**Hyperoxia versus room air in lungs of saline-treated male C57BL/6 mice**

Male C57BL/6 mice received a saline injection and were then exposed either to room air or to more than 95% oxygen. Polar metabolites in the lungs were measured by hydrophilic-interaction LC-MS. Extended exposure to near-pure oxygen damages the lung through excess reactive oxygen species and inflammation.

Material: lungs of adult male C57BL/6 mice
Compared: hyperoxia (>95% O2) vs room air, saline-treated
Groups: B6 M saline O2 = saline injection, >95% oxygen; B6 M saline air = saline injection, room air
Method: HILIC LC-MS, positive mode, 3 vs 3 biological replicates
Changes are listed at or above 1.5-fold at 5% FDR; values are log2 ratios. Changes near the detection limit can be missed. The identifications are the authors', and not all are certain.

Of 78 compounds tested, 6 were higher and 7 lower in “B6 M saline O2” than in “B6 M saline air”.

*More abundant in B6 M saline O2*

| name | log2 fold change | same direction in |
| --- | --- | --- |
| 1-Methylhistidine | +1.6 | 3/3 |
| Docosahexaenoic acid | +1.1 | 3/3 |
| Linoleic acid | +1.0 | 3/3 |
| Pantothenic acid | +1.0 | 3/3 |
| Histidine | +0.9 | 3/3 |
| Phenylalanine | +0.8 | 3/3 |

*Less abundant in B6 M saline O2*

| compound | log2 fold change | same direction in |
| --- | --- | --- |
| Trigonelline | -2.3 | 3/3 |
| Xanthine | -1.6 | 3/3 |
| Uric acid | -1.6 | 3/3 |
| 2-Glycerophosphoric acid | -1.4 | 3/3 |
| N-Acetylneuraminic acid | -1.0 | 3/3 |
| Anserine | -0.9 | 3/3 |
| Aspartic acid | -0.8 | 3/3 |

Xanthine and uric acid, products of purine breakdown, both fall, as does trigonelline. The feature labelled cortexolone rises. Cortexolone shares its molecular formula with corticosterone, the main stress hormone of rodents, so the two cannot be told apart by mass.